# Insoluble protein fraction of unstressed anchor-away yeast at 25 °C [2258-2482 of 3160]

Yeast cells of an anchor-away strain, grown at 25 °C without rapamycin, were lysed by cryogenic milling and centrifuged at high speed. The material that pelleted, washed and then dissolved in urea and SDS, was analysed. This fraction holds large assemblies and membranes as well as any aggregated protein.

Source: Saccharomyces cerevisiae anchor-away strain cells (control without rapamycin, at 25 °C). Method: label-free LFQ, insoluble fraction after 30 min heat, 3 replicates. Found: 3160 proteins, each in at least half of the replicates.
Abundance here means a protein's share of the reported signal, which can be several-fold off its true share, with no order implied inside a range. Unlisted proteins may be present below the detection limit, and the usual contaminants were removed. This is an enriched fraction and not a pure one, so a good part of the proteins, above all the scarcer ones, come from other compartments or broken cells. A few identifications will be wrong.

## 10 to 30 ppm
ABD1 – mRNA cap guanine-N(7) methyltransferase  known location: nucleus
ABF1 – ARS-binding factor 1  known location: nucleus
AIM19 – Altered inheritance of mitochondria protein 19, mitochondrial  known location: mitochondrion
AIM25 – Altered inheritance rate of mitochondria protein 25  known location: mitochondrion
BIM1 – Protein BIM1  known location: cytoplasm and cytoskeleton
BRF1 – Transcription factor IIIB 70 kDa subunit  known location: nucleus
BUD6 – Bud site selection protein 6
BUR2 – Protein BUR2  known location: nucleus
CAT5 – 5-demethoxyubiquinone hydroxylase, mitochondrial  known location: mitochondrion
CBP2 – Cytochrome B pre-mRNA-processing protein 2  known location: mitochondrion
CDC40 – Pre-mRNA-processing factor 17  known location: nucleus
COG6 – Conserved oligomeric Golgi complex subunit 6  known location: Golgi
CSG2 – Mannosyl phosphorylinositol ceramide synthase regulatory protein CSG2  known location: endoplasmic reticulum
GDH3 – NADP-specific glutamate dehydrogenase 2
GFD1 – mRNA transport factor GFD1  known location: cytoplasm and nucleus
HIS5 – Histidinol-phosphate aminotransferase
KIC1 – Serine/threonine-protein kinase KIC1
KIP3 – Kinesin-like protein KIP3  known location: cytoplasm and cytoskeleton
LAG1 – Ceramide synthase LAG1  known location: endoplasmic reticulum
LDB19 – Protein LDB19  known location: cytoplasm and Golgi
LSB6 – Phosphatidylinositol 4-kinase LSB6  known location: cell membrane and vacuole
MCM7 – DNA replication licensing factor MCM7  known location: cytoplasm and nucleus
MMS1 – E3 ubiquitin-protein ligase linker protein MMS1  known location: nucleus
MPD1 – Protein disulfide-isomerase MPD1  known location: endoplasmic reticulum
MRPL23 – Large ribosomal subunit protein uL13m  known location: mitochondrion
MTR3 – Exosome complex component MTR3  known location: cytoplasm and nucleus
NMA1 – Nicotinamide/nicotinic acid mononucleotide adenylyltransferase 1  known location: cytoplasm and nucleus
NMD2 – Nonsense-mediated mRNA decay protein 2  known location: cytoplasm
NMT1 – Glycylpeptide N-tetradecanoyltransferase  known location: cytoplasm
OPI3 – Phosphatidyl-N-methylethanolamine N-methyltransferase  known location: endoplasmic reticulum and mitochondrion
POL12 – DNA polymerase alpha subunit B  known location: nucleus
POL31 – DNA polymerase delta small subunit  known location: nucleus
PTC5 – [Pyruvate dehydrogenase [acetyl-transferring]]-phosphatase 1, mitochondrial  known location: mitochondrion
RCR2 – Protein RCR2  known location: membrane
ROT2 – Glucosidase 2 subunit alpha  known location: endoplasmic reticulum
RPB3 – DNA-directed RNA polymerase II subunit RPB3  known location: nucleus
RPL22B – Large ribosomal subunit protein eL22B  known location: cytoplasm
RQT4 – RQC trigger complex subunit RQT4  known location: cytoplasm and cytosol
RSM24 – Small ribosomal subunit protein mS35  known location: mitochondrion
RXT2 – Transcriptional regulatory protein RXT2  known location: nucleus
SDS23 – Protein SDS23  known location: cytoplasm and nucleus
SDS3 – Transcriptional regulatory protein SDS3  known location: nucleus
SIM1 – Probable secreted beta-glucosidase SIM1  known location: secreted and cell wall
SNA4 – Protein SNA4  known location: vacuole
SNF6 – Transcription regulatory protein SNF6  known location: nucleus
SSA3 – Heat shock protein SSA3  known location: cytoplasm
TEM1 – Protein TEM1
TLG1 – t-SNARE affecting a late Golgi compartment protein 1  known location: Golgi and early endosome membrane
TRE2 – Putative zinc metalloprotease TRE2  known location: membrane
TRM44 – tRNA (uracil-O(2)-)-methyltransferase  known location: cytoplasm
TRP1 – N-(5'-phosphoribosyl)anthranilate isomerase
TY2A-C/TY2A-DR3/TY2A-GR2/… – Transposon Ty2-C Gag polyprotein  known location: cytoplasm
UBC7 – Ubiquitin-conjugating enzyme E2 7  known location: endoplasmic reticulum
YNL035C – Uncharacterized WD repeat-containing protein YNL035C
YNL194C – Uncharacterized plasma membrane protein YNL194C  known location: cell membrane

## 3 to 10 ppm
ADI1 – Acireductone dioxygenase  known location: cytoplasm and nucleus
AGP1 – General amino acid permease AGP1  known location: cell membrane
ARF3 – ADP-ribosylation factor 3  known location: Golgi
ASI3 – Probable ERAD-associated E3 ubiquitin-protein ligase ASI1  known location: nucleus
ATP11 – Protein ATP11, mitochondrial  known location: mitochondrion
AVT4 – Vacuolar amino acid transporter 4  known location: vacuole
AZR1 – Azole resistance protein 1  known location: cell membrane
BDF1 – Bromodomain-containing factor 1  known location: nucleus
BDH1 – (R,R)-butanediol dehydrogenase  known location: cytoplasm
BNI5 – Bud neck protein 5  known location: cytoplasm and bud neck
BOI2 – BEM1-interacting protein 2  known location: bud and bud neck
BUD3 – Bud site selection protein 3
BZZ1 – Protein BZZ1  known location: cytoplasm and cytoskeleton
CCA1 – CCA tRNA nucleotidyltransferase, mitochondrial  known location: mitochondrion and cytoplasm
CCC2 – Copper-transporting ATPase  known location: Golgi
CDC21 – Thymidylate synthase  known location: nucleus
CDC9 – DNA ligase 1  known location: mitochondrion and nucleus
CEG1 – mRNA-capping enzyme subunit alpha  known location: nucleus
CFT2 – Cleavage factor two protein 2  known location: nucleus
CLB2 – G2/mitotic-specific cyclin-2
CNB1 – Calcineurin subunit B
COG1 – Conserved oligomeric Golgi complex subunit 1  known location: Golgi
COG5 – Conserved oligomeric Golgi complex subunit 5  known location: Golgi
COQ3 – Ubiquinone biosynthesis O-methyltransferase, mitochondrial  known location: mitochondrion
COQ9 – Ubiquinone biosynthesis protein COQ9, mitochondrial  known location: mitochondrion
CPR4 – Peptidyl-prolyl cis-trans isomerase CPR4  known location: membrane
CSA1 – CDC5 pindle pole body anchor protein 1  known location: nucleus and cytoplasm
CST6 – ATF/CREB activator 2  known location: nucleus
CWC23 – Pre-mRNA-splicing factor CWC23  known location: cytoplasm and nucleus
DEG1 – tRNA pseudouridine(38/39) synthase  known location: nucleus
DIC1 – Mitochondrial dicarboxylate transporter  known location: mitochondrion
DUG2 – Probable di- and tripeptidase DUG2  known location: cytoplasm and nucleus
DUN1 – DNA damage response protein kinase DUN1  known location: nucleus
DUS1 – tRNA-dihydrouridine(16/17) synthase [NAD(P)(+)]
ECM14 – Inactive metallocarboxypeptidase ECM14  known location: vacuole and secreted
ELP6 – Elongator complex protein 6  known location: cytoplasm and nucleus
EMI2 – Putative glucokinase-2  known location: cytoplasm
ERV1 – Mitochondrial FAD-linked sulfhydryl oxidase ERV1  known location: mitochondrion
FBP26 – Fructose-2,6-bisphosphatase
FDC1 – Ferulic acid decarboxylase 1  known location: cytoplasm
FOL2 – GTP cyclohydrolase 1
FOX2 – Peroxisomal hydratase-dehydrogenase-epimerase  known location: peroxisome
FZF1 – Zinc finger protein FZF1  known location: nucleus
GCN5 – Histone acetyltransferase GCN5  known location: nucleus and cytoplasm
GCR2 – Glycolytic genes transcriptional activator GCR2  known location: nucleus
GIR2 – Protein GIR2
GLC8 – Protein GLC8
GOR1 – Glyoxylate reductase 1  known location: cytoplasm and nucleus
GPI12 – N-acetylglucosaminyl-phosphatidylinositol de-N-acetylase  known location: endoplasmic reticulum
GPI8 – GPI-anchor transamidase  known location: endoplasmic reticulum
GTT3 – Glutathione transferase 3  known location: nucleus
HDA2 – HDA1 complex subunit 2  known location: nucleus
HSL1 – Probable serine/threonine-protein kinase HSL1  known location: bud neck
ICE2 – Protein ICE2  known location: endoplasmic reticulum
IFM1 – Translation initiation factor IF-2, mitochondrial  known location: mitochondrion
IRA1 – Inhibitory regulator protein IRA1  known location: cytoplasm
IRC22 – Increased recombination centers protein 22  known location: endoplasmic reticulum
KAE1 – tRNA N6-adenosine threonylcarbamoyltransferase  known location: cytoplasm and nucleus
KEX2 – Kexin  known location: Golgi
KTR6 – Mannosyltransferase KTR6  known location: membrane
LSM2 – LSM complex subunit LSM2  known location: nucleus and nucleolus
MAS2 – Mitochondrial-processing peptidase subunit alpha  known location: mitochondrion
MED4 – Mediator of RNA polymerase II transcription subunit 4  known location: nucleus
MET22 – 3'(2'),5'-bisphosphate nucleotidase  known location: cytoplasm and nucleus
MOB1 – DBF2 kinase activator protein MOB1  known location: cytoplasm and nucleus
MOB2 – CBK1 kinase activator protein MOB2  known location: nucleus and cytoplasm
MPP6 – M-phase phosphoprotein 6 homolog  known location: nucleus
MRH4 – ATP-dependent RNA helicase MRH4, mitochondrial  known location: mitochondrion
MRPL20 – Large ribosomal subunit protein mL58  known location: mitochondrion
MRPL50 – Large ribosomal subunit protein bL9m  known location: mitochondrion
MRPS28 – Small ribosomal subunit protein uS15m  known location: mitochondrion
MRS4 – Mitochondrial RNA-splicing protein MRS4  known location: mitochondrion
MRS6 – Rab proteins geranylgeranyltransferase component A
MSP1 – Outer mitochondrial transmembrane helix translocase  known location: mitochondrion and peroxisome
NAT3 – N-terminal acetyltransferase B complex catalytic subunit NAT3  known location: cytoplasm
NMD5 – Nonsense-mediated mRNA decay protein 5  known location: nucleus and cytoplasm
NUR1 – Nuclear rim protein 1  known location: nucleus
ORC3 – Origin recognition complex subunit 3  known location: nucleus
OXA1 – Mitochondrial inner membrane protein OXA1  known location: mitochondrion
OXP1 – 5-oxoprolinase  known location: cytoplasm
PAP2 – Poly(A) RNA polymerase protein 2  known location: nucleus
PDC2 – Protein PDC2
PDE2 – 3',5'-cyclic-nucleotide phosphodiesterase 2
PDP3 – NuA3 HAT complex component PDP3  known location: nucleus and cytoplasm
PDR17 – Phosphatidylinositol transfer protein PDR17  known location: cytoplasm and microsome
PEP12 – Syntaxin PEP12  known location: membrane
PET100 – Protein PET100, mitochondrial  known location: mitochondrion
PLB2 – Lysophospholipase 2  known location: secreted and cell wall
PNT1 – Pentamidine resistance factor, mitochondrial  known location: mitochondrion
POS5 – NADH kinase POS5, mitochondrial  known location: mitochondrion
PPM2 – tRNA wybutosine-synthesizing protein 4  known location: cytoplasm and mitochondrion
PPX1 – Polyphosphatase
PRP11 – Pre-mRNA-splicing factor PRP11  known location: nucleus
PRP22 – Pre-mRNA-splicing factor ATP-dependent RNA helicase PRP22  known location: nucleus
PRP42 – U1 small nuclear ribonucleoprotein component PRP42  known location: nucleus
PTI1 – Protein PTI1  known location: nucleus
RAM2 – Protein farnesyltransferase/geranylgeranyltransferase type-1 subunit alpha  known location: cytoplasm
REE1 – Regulation of enolase protein 1  known location: cytoplasm
RFA3 – Replication factor A protein 3  known location: nucleus
RRT14 – Regulator of rDNA transcription protein 14  known location: nucleus and nucleolus
RSM27 – Small ribosomal subunit protein mS33  known location: mitochondrion
RTC5 – Restriction of telomere capping protein 5  known location: cytoplasm
RTT107 – Regulator of Ty1 transposition protein 107  known location: nucleus
RUD3 – GRIP domain-containing protein RUD3  known location: Golgi
SAP30 – Transcriptional regulatory protein SAP30  known location: nucleus
SCY1 – Protein kinase-like protein SCY1
SEC5 – Exocyst complex component SEC5
SEC8 – Exocyst complex component SEC8  known location: cytoplasm and cell membrane
SEC9 – Protein transport protein SEC9
SGF73 – SAGA complex subunit SGF73  known location: nucleus and cytoplasm
SHP1 – UBX domain-containing protein 1  known location: nucleus and cytoplasm
SMD3 – Small nuclear ribonucleoprotein Sm D3  known location: cytoplasm and cytosol
SMX2 – Small nuclear ribonucleoprotein G  known location: nucleus and cytoplasm
SPC29 – Spindle pole component 29  known location: nucleus and cytoplasm
SPT14 – Phosphatidylinositol N-acetylglucosaminyltransferase GPI3 subunit  known location: endoplasmic reticulum
SRO7 – Lethal(2) giant larvae protein homolog SRO7  known location: cytoplasm and cell membrane
SSL2 – General transcription and DNA repair factor IIH helicase/translocase subunit XPB/SSL2  known location: nucleus
SSU72 – RNA polymerase II subunit A C-terminal domain phosphatase SSU72  known location: nucleus
STE5 – Protein STE5  known location: cytoplasm
SWI1 – SWI/SNF chromatin-remodeling complex subunit SWI1  known location: nucleus
TAF2 – Transcription initiation factor TFIID subunit 2  known location: nucleus
TFB1 – General transcription and DNA repair factor IIH subunit TFB1  known location: nucleus
TFB3 – RNA polymerase II transcription factor B subunit 3  known location: nucleus
THI80 – Thiamine pyrophosphokinase
TMC1 – AN1-type zinc finger protein TMC1  known location: nucleus
TOM7 – Mitochondrial import receptor subunit TOM7  known location: mitochondrion
TOR2 – Serine/threonine-protein kinase TOR2  known location: cell membrane and vacuole
TPO5 – Polyamine transporter TPO5  known location: Golgi
TRI1 – Protein TRI1  known location: cytoplasm and nucleus
TRM2 – tRNA (uracil(54)-C(5))-methyltransferase
TRM5 – tRNA (guanine(37)-N(1))-methyltransferase  known location: mitochondrion and nucleus
TRM7 – tRNA (cytidine(32)/guanosine(34)-2'-O)-methyltransferase  known location: cytoplasm
TYR1 – Prephenate dehydrogenase [NADP(+)]
TYW3 – tRNA wybutosine-synthesizing protein 3
UBA4 – Adenylyltransferase and sulfurtransferase UBA4  known location: cytoplasm and cytosol
UBP14 – Ubiquitin carboxyl-terminal hydrolase 14  known location: cytoplasm and nucleus
UBP15 – Ubiquitin carboxyl-terminal hydrolase 15  known location: cytoplasm and cytosol
UFD1 – Ubiquitin fusion degradation protein 1
UFD2 – E4 ubiquitin-protein ligase UFD2  known location: cytoplasm and nucleus
UGO1 – Mitochondrial fusion and transport protein UGO1  known location: mitochondrion
UIP3 – ULP1-interacting protein 3  known location: nucleus and cell membrane
UME1 – Transcriptional regulatory protein UME1  known location: cytoplasm and nucleus
URE2 – Transcriptional regulator URE2  known location: cytoplasm
USO1 – Intracellular protein transport protein USO1  known location: cytoplasm and cytoskeleton
UTR1 – NAD(+) kinase
VID27 – Vacuolar import and degradation protein 27  known location: cytoplasm
VPS53 – Vacuolar protein sorting-associated protein 53  known location: Golgi and endosome membrane
VPS54 – Vacuolar protein sorting-associated protein 54  known location: Golgi and endosome membrane
VPS71 – Vacuolar protein sorting-associated protein 71  known location: nucleus
WWM1 – WW domain-containing protein WWM1  known location: cytoplasm and nucleus
YBR220C – Uncharacterized membrane protein YBR220C  known location: membrane
YBR242W – 5'-deoxynucleotidase YBR242W
YER034W – Uncharacterized protein YER034W
YER134C – Putative magnesium-dependent phosphatase YER134C  known location: cytoplasm and nucleus
YGL114W – Putative oligopeptide transporter YGL114W  known location: membrane
YHI9 – Uncharacterized isomerase YHI9
YHR078W – Uncharacterized protein YHR078W  known location: membrane
YIL077C – PUP1 protein homolog  known location: mitochondrion
YJR011C – Uncharacterized protein YJR011C
YKE2 – Prefoldin subunit 6  known location: nucleus
YLL032C – KH domain-containing protein YLL032C  known location: cytoplasm
YLR407W – Uncharacterized protein YLR407W  known location: cytoplasm and cell cortex
YMR027W – Damage-control phosphatase YMR027W
YNL040W – Putative alanyl-tRNA editing protein alaX
YNR040W – Uncharacterized protein YNR040W
YNR048W – Phospholipid-transporting ATPase accessory subunit CRF1  known location: Golgi
YPK3 – Serine/threonine-protein kinase YPK3  known location: cytoplasm
YPQ1 – Vacuolar lysine transporter YPQ1  known location: vacuole
YSC83 – UPF0744 protein YSC83  known location: mitochondrion
ZRG17 – Protein ZRG17  known location: endoplasmic reticulum